== Mus musculus Fzd6 Frizzled-6 ==

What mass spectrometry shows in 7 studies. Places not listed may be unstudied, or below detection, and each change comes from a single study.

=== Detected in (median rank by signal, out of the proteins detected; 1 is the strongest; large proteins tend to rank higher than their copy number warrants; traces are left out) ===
• podocytes	#4600 of 7400 (1 study)

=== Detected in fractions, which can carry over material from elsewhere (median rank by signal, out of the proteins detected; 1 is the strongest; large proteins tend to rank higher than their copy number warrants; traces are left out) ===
• 8661 pancreatic cancer cells, culture medium	#780 of 2600 (1 study)

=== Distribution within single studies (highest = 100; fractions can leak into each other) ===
• fractions of 4T1 cells: motile vesicles 100, small extracellular vesicles 46, blebbisomes 44, 2800 g pellet 39, down to large extracellular vesicles 28

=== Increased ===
• membrane fraction of bone marrow cells from INR leukemic mice co-cultured with bone marrow endothelial cells | Compound 27 Elovl1 inhibitor (7 days) vs vehicle | 2.7-fold (n=3)
• mouse embryonic fibroblast (MEF) cells | osmotic stress (sucrose 450 mosm/L, 24 h) vs control medium, both mock transfected | 7.3-fold (n=5)
• mouse embryonic fibroblast (MEF) cells | osmotic stress (sucrose 450 mosm/L, 24 h) vs control medium, both Bpgm knockdown | 3.6-fold (n=5)

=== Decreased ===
• mouse embryonic fibroblasts with non-phosphorylatable eIF2α (S51A, A/A) | 200 nM halofuginone (5 h) vs untreated, in eIF2α A/A cells | 1.7-fold (n=2)

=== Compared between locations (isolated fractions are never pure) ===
• extracellular vesicles from mouse 4T1 breast cancer cells | MoVes vs small EVs | 2.2-fold higher (n=3)
• extracellular vesicles from mouse 4T1 breast cancer cells | MoVes vs large EVs | 2.7-fold higher (n=3)

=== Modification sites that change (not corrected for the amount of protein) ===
• S519 phosphorylation (Q61089): ULK1/ULK2 double knockout mouse embryonic fibroblasts | HBSS starvation (1 h) vs fed DMEM, in ULK1-re-expressing cells | 2.4-fold higher (n=5)
• S526 phosphorylation (Q61089): ULK1/ULK2 double knockout mouse embryonic fibroblasts | HBSS starvation (1 h) vs fed DMEM, in ULK1-re-expressing cells | 1.7-fold higher (n=5)
• S526 phosphorylation (Q61089): ULK1/ULK2 double knockout mouse embryonic fibroblasts | human ULK1 re-expression vs vector control, both starved in HBSS | 3.5-fold higher (n=5)
• S656 phosphorylation (Q61089): ULK1/ULK2 double knockout mouse embryonic fibroblasts | HBSS starvation (1 h) vs fed DMEM, in ULK1-re-expressing cells | 1.7-fold higher (n=5)